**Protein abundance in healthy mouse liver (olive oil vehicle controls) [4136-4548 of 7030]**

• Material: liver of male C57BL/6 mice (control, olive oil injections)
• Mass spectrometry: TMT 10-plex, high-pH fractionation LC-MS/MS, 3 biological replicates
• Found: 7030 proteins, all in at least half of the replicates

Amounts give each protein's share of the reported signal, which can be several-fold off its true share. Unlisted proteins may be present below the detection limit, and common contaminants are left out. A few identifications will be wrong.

Rank	Gene	Protein	Share (ppm)
4136	Znrd2	Protein ZNRD2	40
4137	Pdlim7	PDZ and LIM domain protein 7	40
4138	Slc47a1	Multidrug and toxin extrusion protein 1	40
4139	Polr1b	DNA-directed RNA polymerase I subunit RPA2	40
4140	Szrd1	SUZ RNA-binding domain-containing	40
4141	Nifk	MKI67 FHA domain-interacting nucleolar phosphoprotein	40
4142	Cd151	CD151 antigen	40
4143	Upp1	Uridine phosphorylase 1	40
4144	Cox7a2	Cytochrome c oxidase subunit 7A2, mitochondrial	40
4145	Ncor2	Nuclear receptor corepressor 2	40
4146	Hspb8	Heat shock protein beta-8	40
4147	Eif2s3y	Eukaryotic translation initiation factor 2 subunit 3, Y-linked	40
4148	Abca3	Phospholipid-transporting ATPase ABCA3	40
4149	Sin3a	Paired amphipathic helix protein Sin3a	40
4150	Pgam2	Phosphoglycerate mutase 2	40
4151	Kifbp	KIF-binding protein	40
4152	Mfsd10	Major facilitator superfamily domain-containing protein 10	40
4153	Wdr77	Methylosome protein WDR77	40
4154	Znf207	BUB3-interacting and GLEBS motif-containing protein ZNF207	40
4155	Serpina6	Corticosteroid-binding globulin	40
4156	Pard6b	Partitioning defective 6 homolog beta	40
4157	Crip1	Cysteine-rich protein 1	40
4158	Enoph1	Enolase-phosphatase E1	40
4159	Prkcb	Protein kinase C beta type	40
4160	Dpy19l3	Protein C-mannosyl-transferase DPY19L3	40
4161	Lmbrd2	G-protein coupled receptor-associated protein LMBRD2	40
4162	Bod1l	Biorientation of chromosomes in cell division protein 1-like 1	40
4163	Prxl2b	Prostamide/prostaglandin F synthase	40
4164	Sdhd	Succinate dehydrogenase [ubiquinone] cytochrome b small subunit, mitochondrial	40
4165	Wdr89	WD repeat-containing protein 89	40
4166	Zc3h13	Zinc finger CCCH domain-containing protein 13	40
4167	Ttyh2	Protein tweety homolog 2	40
4168	Larp7	La-related protein 7	40
4169	Itprid2	Protein ITPRID2	40
4170	Fundc2	FUN14 domain-containing protein 2	40
4171	Eral1	GTPase Era, mitochondrial	40
4172	Plcl2	Inactive phospholipase C-like protein 2	40
4173	H2-T23	H-2 class I histocompatibility antigen, D-37 alpha chain	40
4174	Calcrl	Calcitonin gene-related peptide type 1 receptor	40
4175	Slc4a2	Anion exchange protein 2	40
4176	Clec3b	Tetranectin	40
4177	Slirp	SRA stem-loop-interacting RNA-binding protein, mitochondrial	40
4178	Abcf3	ATP-binding cassette sub-family F member 3	40
4179	Casp7	Caspase-7	40
4180	Capg	Macrophage-capping protein	40
4181	Q9CRC3	UPF0235 protein C15orf40 homolog	39
4182	Isca2	Iron-sulfur cluster assembly 2 homolog, mitochondrial	39
4183	Sp100	Nuclear autoantigen Sp-100	39
4184	Mfsd3	Major facilitator superfamily domain-containing protein 3	39
4185	Enpp4	Bis(5'-adenosyl)-triphosphatase enpp4	39
4186	Col5a1	Collagen alpha-1(V) chain	39
4187	Mycbp2	E3 ubiquitin-protein ligase MYCBP2	39
4188	Arpin	Arpin	39
4189	Gadd45gip1	Large ribosomal subunit protein mL64	39
4190	Isyna1	Inositol-3-phosphate synthase 1	39
4191	Ncbp3	Nuclear cap-binding protein subunit 3	39
4192	P18525	Ig heavy chain V region 5-84	39
4193	Aamdc	Mth938 domain-containing protein	39
4194	Bysl	Bystin	39
4195	Rcsd1	CapZ-interacting protein	39
4196	Dctn5	Dynactin subunit 5	39
4197	Sowahc	Ankyrin repeat domain-containing protein SOWAHC	39
4198	Folr2	Folate receptor beta	39
4199	Rab5a	Ras-related protein Rab-5A	39
4200	C1rl	Complement C1r subcomponent-like protein	39
4201	Nenf	Neudesin	39
4202	Mcee	Methylmalonyl-CoA epimerase, mitochondrial	39
4203	Mapt	Microtubule-associated protein tau	39
4204	Dnajc16	DnaJ homolog subfamily C member 16	39
4205	Cfap20	Cilia- and flagella-associated protein 20	39
4206	Cacna2d1	Voltage-dependent calcium channel subunit alpha-2/delta-1	39
4207	Phgdh	D-3-phosphoglycerate dehydrogenase	39
4208	Uckl1	Uridine-cytidine kinase-like 1	39
4209	Uqcc2	Ubiquinol-cytochrome c reductase complex assembly factor 2	39
4210	Cdk13	Cyclin-dependent kinase 13	39
4211	Ccdc91	Coiled-coil domain-containing protein 91	39
4212	Hgfac	Hepatocyte growth factor activator serine protease	39
4213	Bpgm	Bisphosphoglycerate mutase	39
4214	Fbxo21	F-box only protein 21	39
4215	Tsen34	tRNA-splicing endonuclease subunit Sen34	39
4216	Smc2	Structural maintenance of chromosomes protein 2	39
4217	P01647	Ig kappa chain V-V region HP 124E1	39
4218	Hspb1	Heat shock protein beta-1	39
4219	Stard4	StAR-related lipid transfer protein 4	39
4220	Sp1	Transcription factor Sp1	38
4221	Eny2	Transcription and mRNA export factor ENY2	38
4222	Rrp1	Ribosomal RNA processing protein 1 homolog A	38
4223	Nudcd3	NudC domain-containing protein 3	38
4224	Mrps10	Small ribosomal subunit protein uS10m	38
4225	Trappc6b	Trafficking protein particle complex subunit 6B	38
4226	Ints8	Integrator complex subunit 8	38
4227	Mib2	E3 ubiquitin-protein ligase MIB2	38
4228	Gopc	Golgi-associated PDZ and coiled-coil motif-containing protein	38
4229	Fcn1	Ficolin-1	38
4230	Fhit	Bis(5'-adenosyl)-triphosphatase	38
4231	Polr2j	DNA-directed RNA polymerase II subunit RPB11	38
4232	Myl11	Myosin regulatory light chain 11	38
4233	Slc30a9	Proton-coupled zinc antiporter SLC30A9, mitochondrial	38
4234	Alg10b	Dol-P-Glc:Glc(2)Man(9)GlcNAc(2)-PP-Dol alpha-1,2-glucosyltransferase	38
4235	Rnf5	E3 ubiquitin-protein ligase RNF5	38
4236	Xiap	E3 ubiquitin-protein ligase XIAP	38
4237	Dnm3	Dynamin-3	38
4238	Smim7	Small integral membrane protein 7	38
4239	Mid1ip1	Mid1-interacting protein 1	38
4240	Atxn7l3b	Ataxin-7-like protein 3B	38
4241	Wdr75	WD repeat-containing protein 75	38
4242	Tubb6	Tubulin beta-6 chain	38
4243	Spag7	Sperm-associated antigen 7	38
4244	D3Ertd751e	UPF0462 protein C4orf33 homolog	38
4245	Polr2e	DNA-directed RNA polymerases I, II, and III subunit RPABC1	38
4246	Cadm1	Cell adhesion molecule 1	38
4247	Metap1d	Methionine aminopeptidase 1D, mitochondrial	38
4248	Timmdc1	Complex I assembly factor TIMMDC1, mitochondrial	38
4249	Trappc2l	Trafficking protein particle complex subunit 2-like protein	38
4250	Irf6	Interferon regulatory factor 6	38
4251	Lsm4	U6 snRNA-associated Sm-like protein LSm4	38
4252	Macroh2a2	Core histone macro-H2A.2	38
4253	Sbno1	Protein strawberry notch homolog 1	38
4254	Als2cl	ALS2 C-terminal-like protein	38
4255	Prkag2	5'-AMP-activated protein kinase subunit gamma-2	38
4256	Rras2	Ras-related protein R-Ras2	38
4257	Naalad2	N-acetylated-alpha-linked acidic dipeptidase 2	38
4258	Dmap1	DNA methyltransferase 1-associated protein 1	38
4259	Pdcd5	Programmed cell death protein 5	38
4260	Nectin1	Nectin-1	38
4261	Eri3	ERI1 exoribonuclease 3	38
4262	Q9D9H8	Mitochondrial protein C2orf69 homolog	38
4263	Ndrg3	Protein NDRG3	38
4264	Clec2d	C-type lectin domain family 2 member D	38
4265	Rasgrp2	RAS guanyl-releasing protein 2	38
4266	Phykpl	5-phosphohydroxy-L-lysine phospho-lyase	37
4267	Tarbp2	RISC-loading complex subunit TARBP2	37
4268	Pde4dip	Myomegalin	37
4269	Yes1	Tyrosine-protein kinase Yes	37
4270	Arhgef2	Rho guanine nucleotide exchange factor 2	37
4271	Wrnip1	ATPase WRNIP1	37
4272	Camp	Cathelicidin antimicrobial peptide	37
4273	Ddx56	Probable ATP-dependent RNA helicase DDX56	37
4274	Cryzl1	Quinone oxidoreductase-like protein 1	37
4275	Psmb10	Proteasome subunit beta type-10	37
4276	Polrmt	DNA-directed RNA polymerase, mitochondrial	37
4277	Was	Actin nucleation-promoting factor WAS	37
4278	Mob4	MOB-like protein phocein	37
4279	Me2	NAD-dependent malic enzyme, mitochondrial	37
4280	P03987	Ig gamma-3 chain C region	37
4281	Rcbtb2	RCC1 and BTB domain-containing protein 2	37
4282	Psmg3	Proteasome assembly chaperone 3	37
4283	Anapc1	Anaphase-promoting complex subunit 1	37
4284	Exog	Nuclease EXOG, mitochondrial	37
4285	Map3k2	Mitogen-activated protein kinase kinase kinase 2	37
4286	Slc30a10	Calcium/manganese antiporter SLC30A10	37
4287	Abhd5	1-acylglycerol-3-phosphate O-acyltransferase ABHD5	37
4288	Nfix	Nuclear factor 1 X-type	37
4289	Trmt112	Multifunctional methyltransferase subunit TRM112-like protein	37
4290	Msh2	DNA mismatch repair protein Msh2	37
4291	Sipa1l1	Signal-induced proliferation-associated 1-like protein 1	37
4292	Wwox	WW domain-containing oxidoreductase	37
4293	Gba2	Non-lysosomal glucosylceramidase	37
4294	Clcn3	H(+)/Cl(-) exchange transporter 3	37
4295	Mphosph10	U3 small nucleolar ribonucleoprotein protein MPP10	37
4296	Ntpcr	Cancer-related nucleoside-triphosphatase homolog	37
4297	Ttc19	Tetratricopeptide repeat protein 19, mitochondrial	37
4298	Ghitm	Growth hormone-inducible transmembrane protein	37
4299	Gle1	mRNA export factor GLE1	37
4300	Qsox1	Sulfhydryl oxidase 1	37
4301	Urb1	Nucleolar pre-ribosomal-associated protein 1	37
4302	Cdk2	Cyclin-dependent kinase 2	37
4303	Spats2	Spermatogenesis-associated serine-rich protein 2	37
4304	Ppcdc	Phosphopantothenoylcysteine decarboxylase	37
4305	Uevld	Ubiquitin-conjugating enzyme E2 variant 3	37
4306	Ptbp2	Polypyrimidine tract-binding protein 2	37
4307	Gpaa1	GPI-anchor transamidase component GPAA1	37
4308	St6gal1	Beta-galactoside alpha-2,6-sialyltransferase 1	37
4309	Pus1	Pseudouridylate synthase 1 homolog	37
4310	Ppfia3	Liprin-alpha-3	37
4311	Rtp3	Receptor-transporting protein 3	37
4312	Pxdc1	PX domain-containing protein 1	37
4313	Coa5	Cytochrome c oxidase assembly factor 5	36
4314	Dlgap4	Disks large-associated protein 4	36
4315	Nmrk1	Nicotinamide riboside kinase 1	36
4316	Apom	Apolipoprotein M	36
4317	Tbc1d1	TBC1 domain family member 1	36
4318	Mvb12a	Multivesicular body subunit 12A	36
4319	Akt1	RAC-alpha serine/threonine-protein kinase	36
4320	Adck1	AarF domain-containing protein kinase 1	36
4321	Arhgef19	Rho guanine nucleotide exchange factor 19	36
4322	Cyp2c55	Cytochrome P450 2C55	36
4323	Mrpl21	Large ribosomal subunit protein bL21m	36
4324	Crebbp	Histone lysine acetyltransferase CREBBP	36
4325	Mob2	MOB kinase activator 2	36
4326	Slc12a4	Solute carrier family 12 member 4	36
4327	Slc30a5	Proton-coupled zinc antiporter SLC30A5	36
4328	Zfyve21	Zinc finger FYVE domain-containing protein 21	36
4329	Skap2	Src kinase-associated phosphoprotein 2	36
4330	Chchd4	Mitochondrial intermembrane space import and assembly protein 40	36
4331	Nat9	Alpha/beta-tubulin-N-acetyltransferase 9	36
4332	Fhl2	Four and a half LIM domains protein 2	36
4333	Zmat2	Zinc finger matrin-type protein 2	36
4334	Sidt2	SID1 transmembrane family member 2	36
4335	Rimoc1	RAB7A-interacting MON1-CCZ1 complex subunit 1	36
4336	Rpe	Ribulose-phosphate 3-epimerase	36
4337	Naa40	N-alpha-acetyltransferase 40	36
4338	Pgm2l1	Glucose 1,6-bisphosphate synthase	36
4339	Ncald	Neurocalcin-delta	36
4340	Cdc42ep4	Cdc42 effector protein 4	36
4341	Myom1	Myomesin-1	36
4342	Map3k7	Mitogen-activated protein kinase kinase kinase 7	36
4343	Pusl1	tRNA pseudouridine synthase-like 1	36
4344	Ccnh	Cyclin-H	36
4345	Mbd3	Methyl-CpG-binding domain protein 3	36
4346	Mcu	Calcium uniporter protein, mitochondrial	36
4347	Yipf3	Protein YIPF3	35
4348	Rap2a	Ras-related protein Rap-2a	35
4349	Ppp3ca	Protein phosphatase 3 catalytic subunit alpha	35
4350	Dhrsx	Polyprenol dehydrogenase	35
4351	Gla	Alpha-galactosidase A	35
4352	Plcg2	1-phosphatidylinositol 4,5-bisphosphate phosphodiesterase gamma-2	35
4353	Wars2	Tryptophan--tRNA ligase, mitochondrial	35
4354	Cops8	COP9 signalosome complex subunit 8	35
4355	Rbm19	Probable RNA-binding protein 19	35
4356	Gpc4	Glypican-4	35
4357	Vma21	Vacuolar ATPase assembly integral membrane protein Vma21	35
4358	Fam120c	Constitutive coactivator of PPAR-gamma-like protein 2	35
4359	Sh2b1	SH2B adapter protein 1	35
4360	Cyb5r1	NADH-cytochrome b5 reductase 1	35
4361	Snx12	Sorting nexin-12	35
4362	Bag4	BAG family molecular chaperone regulator 4	35
4363	Mpp7	MAGUK p55 subfamily member 7	35
4364	Cst3	Cystatin-C	35
4365	Sfxn3	Sideroflexin-3	35
4366	TCAIM	T-cell activation inhibitor, mitochondrial	35
4367	Lamtor3	Ragulator complex protein LAMTOR3	35
4368	Spg21	Maspardin	35
4369	Bles03	UPF0696 protein C11orf68 homolog	35
4370	Tp53bp2	Apoptosis-stimulating of p53 protein 2	35
4371	Rab4b	Ras-related protein Rab-4B	35
4372	Mrc2	C-type mannose receptor 2	35
4373	Cyp39a1	24-hydroxycholesterol 7-alpha-hydroxylase	35
4374	Gpr180	Integral membrane protein GPR180	35
4375	Hat1	Histone acetyltransferase type B catalytic subunit	35
4376	Casp9	Caspase-9	35
4377	Grk6	G protein-coupled receptor kinase 6	35
4378	Efemp1	EGF-containing fibulin-like extracellular matrix protein 1	35
4379	Rictor	Rapamycin-insensitive companion of mTOR	35
4380	Ccny	Cyclin-Y	35
4381	Tmem260	Protein O-mannosyl-transferase TMEM260	35
4382	H3c1	Histone H3.1	35
4383	Yif1b	Protein YIF1B	35
4384	Nob1	RNA-binding protein NOB1	35
4385	St3gal1	CMP-N-acetylneuraminate-beta-galactosamide-alpha-2,3-sialyltransferase 1	35
4386	Nudt3	Diphosphoinositol polyphosphate phosphohydrolase 1	35
4387	Exosc1	Exosome complex component CSL4	35
4388	Mink1	Misshapen-like kinase 1	35
4389	Rpia	Ribose-5-phosphate isomerase	35
4390	Tvp23b	Golgi apparatus membrane protein TVP23 homolog B	35
4391	Gls	Glutaminase kidney isoform, mitochondrial	35
4392	Wdr6	tRNA (34-2'-O)-methyltransferase regulator WDR6	35
4393	Cyb5d2	Neuferricin	35
4394	Cdk18	Cyclin-dependent kinase 18	35
4395	Krr1	KRR1 small subunit processome component homolog	35
4396	Aven	Cell death regulator Aven	35
4397	Rplp1	Large ribosomal subunit protein P1	35
4398	Wipi1	WD repeat domain phosphoinositide-interacting protein 1	35
4399	Dpt	Dermatopontin	35
4400	Rcn3	Reticulocalbin-3	35
4401	Cggbp1	CGG triplet repeat-binding protein 1	35
4402	Gsk3b	Glycogen synthase kinase-3 beta	35
4403	Ptprj	Receptor-type tyrosine-protein phosphatase eta	35
4404	Srsf6	Serine/arginine-rich splicing factor 6	35
4405	Cebpa	CCAAT/enhancer-binding protein alpha	35
4406	Syk	Tyrosine-protein kinase SYK	35
4407	Cyp2b10	Cytochrome P450 2B10	35
4408	Reep5	Receptor expression-enhancing protein 5	35
4409	Ccdc43	Coiled-coil domain-containing protein 43	35
4410	Ints1	Integrator complex subunit 1	34
4411	Pex11g	Peroxisomal membrane protein 11C	34
4412	Slc25a44	Solute carrier family 25 member 44	34
4413	Kpna4	Importin subunit alpha-3	34
4414	Irf2bpl	Probable E3 ubiquitin-protein ligase IRF2BPL	34
4415	FRRS1	Ferric-chelate reductase 1	34
4416	Gnpda2	Glucosamine-6-phosphate deaminase 2	34
4417	Dbn1	Drebrin	34
4418	Nmt2	Glycylpeptide N-tetradecanoyltransferase 2	34
4419	Shroom1	Protein Shroom1	34
4420	Wdr18	WD repeat-containing protein 18	34
4421	Sh3bgrl3	SH3 domain-binding glutamic acid-rich-like protein 3	34
4422	Ggh	Gamma-glutamyl hydrolase	34
4423	Wdr13	WD repeat-containing protein 13	34
4424	Secisbp2l	Selenocysteine insertion sequence-binding protein 2-like	34
4425	Ano6	Anoctamin-6	34
4426	Eml1	Echinoderm microtubule-associated protein-like 1	34
4427	Trmt11	tRNA (guanine(10)-N(2))-methyltransferase TRMT11	34
4428	Lrrc8d	Volume-regulated anion channel subunit LRRC8D	34
4429	Gtf2a2	Transcription initiation factor IIA subunit 2	34
4430	Ipo11	Importin-11	34
4431	Mcl1	Induced myeloid leukemia cell differentiation protein Mcl-1 homolog	34
4432	Snrpd1	Small nuclear ribonucleoprotein Sm D1	34
4433	Evl	Ena/VASP-like protein	34
4434	Prpf38a	Pre-mRNA-splicing factor 38A	34
4435	Isy1	Pre-mRNA-splicing factor ISY1 homolog	34
4436	Myl1	Myosin light chain 1/3, skeletal muscle isoform	34
4437	Snrpb2	U2 small nuclear ribonucleoprotein B''	34
4438	Col5a2	Collagen alpha-2(V) chain	34
4439	Cdipt	CDP-diacylglycerol--inositol 3-phosphatidyltransferase	34
4440	Oard1	ADP-ribose glycohydrolase OARD1	34
4441	Ndufaf6	NADH dehydrogenase (ubiquinone) complex I, assembly factor 6	34
4442	Sec11c	Signal peptidase complex catalytic subunit SEC11C	34
4443	Lin7a	Protein lin-7 homolog A	34
4444	Ubp1	Upstream-binding protein 1	34
4445	Ascc1	Activating signal cointegrator 1 complex subunit 1	34
4446	Rfc4	Replication factor C subunit 4	34
4447	Plod3	Multifunctional procollagen lysine hydroxylase and glycosyltransferase LH3	34
4448	Nsrp1	Nuclear speckle splicing regulatory protein 1	34
4449	Zranb2	Zinc finger Ran-binding domain-containing protein 2	34
4450	Igfals	Insulin-like growth factor-binding protein complex acid labile subunit	34
4451	Lmf2	Lipase maturation factor 2	34
4452	Tmem208	Transmembrane protein 208	34
4453	Nsd1	Histone-lysine N-methyltransferase, H3 lysine-36 specific	34
4454	Ints2	Integrator complex subunit 2	33
4455	Mpv17	Mitochondrial inner membrane protein Mpv17	33
4456	Clic5	Chloride intracellular channel protein 5	33
4457	Tbxas1	Thromboxane-A synthase	33
4458	Riox1	Ribosomal oxygenase 1	33
4459	Ang	Angiogenin	33
4460	Kiaa1671	Uncharacterized protein KIAA1671	33
4461	Nadk	NAD kinase	33
4462	Pten	Phosphatidylinositol 3,4,5-trisphosphate 3-phosphatase and dual-specificity protein phosphatase PTEN	33
4463	Ddx47	Probable ATP-dependent RNA helicase DDX47	33
4464	Cd34	Hematopoietic progenitor cell antigen CD34	33
4465	Rbm42	RNA-binding protein 42	33
4466	Tm6sf2	Transmembrane 6 superfamily member 2	33
4467	Rps6kb1	Ribosomal protein S6 kinase beta-1	33
4468	Galc	Galactocerebrosidase	33
4469	Ppil1	Peptidyl-prolyl cis-trans isomerase-like 1	33
4470	Psmd10	26S proteasome non-ATPase regulatory subunit 10	33
4471	Mnat1	CDK-activating kinase assembly factor MAT1	33
4472	Hexim1	Protein HEXIM1	33
4473	D2hgdh	D-2-hydroxyglutarate dehydrogenase, mitochondrial	33
4474	Selenos	Selenoprotein S	33
4475	Paqr9	Membrane progesterone receptor epsilon	33
4476	Nbeal2	Neurobeachin-like protein 2	33
4477	Igfbp7	Insulin-like growth factor-binding protein 7	33
4478	Mettl2	tRNA N(3)-cytidine methyltransferase METTL2	33
4479	Stk16	Serine/threonine-protein kinase 16	33
4480	Agap2	Arf-GAP with GTPase, ANK repeat and PH domain-containing protein 2	33
4481	Stard13	StAR-related lipid transfer protein 13	33
4482	Nubp2	Cytosolic Fe-S cluster assembly factor NUBP2	33
4483	Fbxo30	F-box only protein 30	33
4484	Plek	Pleckstrin	33
4485	Brk1	Protein BRICK1	33
4486	Dgat1	Diacylglycerol O-acyltransferase 1	33
4487	Dyrk1a	Dual specificity tyrosine-phosphorylation-regulated kinase 1A	33
4488	Trub1	Pseudouridylate synthase TRUB1	33
4489	Fig4	Polyphosphoinositide phosphatase	33
4490	Dynlrb1	Dynein light chain roadblock-type 1	33
4491	Las1l	Ribosomal biogenesis protein LAS1L	33
4492	Znf330	Zinc finger protein 330	33
4493	Tspan4	Tetraspanin-4	33
4494	Nudt9	ADP-ribose pyrophosphatase, mitochondrial	33
4495	Traf6	TNF receptor-associated factor 6	33
4496	Atp2b4	Plasma membrane calcium-transporting ATPase 4	33
4497	Slu7	Pre-mRNA-splicing factor SLU7	33
4498	Srsf4	Serine/arginine-rich splicing factor 4	33
4499	Tgfb1i1	Transforming growth factor beta-1-induced transcript 1 protein	33
4500	Stx6	Syntaxin-6	33
4501	Msto1	Protein misato homolog 1	33
4502	Pnkp	Bifunctional polynucleotide phosphatase/kinase	33
4503	Cda	Cytidine deaminase	33
4504	Tmem209	Transmembrane protein 209	33
4505	Nudt6	Nucleoside diphosphate-linked moiety X motif 6	33
4506	Srl	Sarcalumenin	33
4507	Lgals3	Galectin-3	33
4508	Snap29	Synaptosomal-associated protein 29	33
4509	Abhd10	Palmitoyl-protein thioesterase ABHD10, mitochondrial	33
4510	Utp11	Probable U3 small nucleolar RNA-associated protein 11	33
4511	Arhgap21	Rho GTPase-activating protein 21	33
4512	P06330	Ig heavy chain V region AC38 205.12	33
4513	Comtd1	Catechol O-methyltransferase domain-containing protein 1	32
4514	Lcp2	Lymphocyte cytosolic protein 2	32
4515	Ngef	Ephexin-1	32
4516	Nop9	Nucleolar protein 9	32
4517	Gpr89	Golgi pH regulator	32
4518	Arl3	ADP-ribosylation factor-like protein 3	32
4519	Mrpl10	Large ribosomal subunit protein uL10m	32
4520	Rrp9	U3 small nucleolar RNA-interacting protein 2	32
4521	Slc4a1	Band 3 anion transport protein	32
4522	Nr2f2/Nr2f1	COUP transcription factor 2	32
4523	Dnajc9	DnaJ homolog subfamily C member 9	32
4524	Tymp	Thymidine phosphorylase	32
4525	Efnb1	Ephrin-B1	32
4526	Lims2	LIM and senescent cell antigen-like-containing domain protein 2	32
4527	Dguok	Deoxyguanosine kinase, mitochondrial	32
4528	Ddx54	ATP-dependent RNA helicase DDX54	32
4529	Kgd4	Alpha-ketoglutarate dehydrogenase component 4	32
4530	Pxk	PX domain-containing protein kinase-like protein	32
4531	Patj	InaD-like protein	32
4532	Vamp8	Vesicle-associated membrane protein 8	32
4533	Carm1	Histone-arginine methyltransferase CARM1	32
4534	Exosc6	Exosome complex component MTR3	32
4535	Tacc1	Transforming acidic coiled-coil-containing protein 1	32
4536	Mul1	Mitochondrial ubiquitin ligase activator of NFKB 1	32
4537	Cd84	SLAM family member 5	32
4538	Polg2	DNA polymerase subunit gamma-2	32
4539	Usp6nl	USP6 N-terminal-like protein	32
4540	Dmac2l	ATP synthase subunit s, mitochondrial	32
4541	Tnpo2	Transportin-2	32
4542	Tmem129	E3 ubiquitin-protein ligase TM129	32
4543	Cox14	Cytochrome c oxidase assembly protein COX14	32
4544	Kti12	Protein KTI12 homolog	32
4545	Nsun4	5-cytosine rRNA methyltransferase NSUN4	32
4546	Pfdn1	Prefoldin subunit 1	32
4547	Ndufaf8	NADH dehydrogenase [ubiquinone] 1 alpha subcomplex assembly factor 8	32
4548	Ssbp1	Single-stranded DNA-binding protein, mitochondrial	32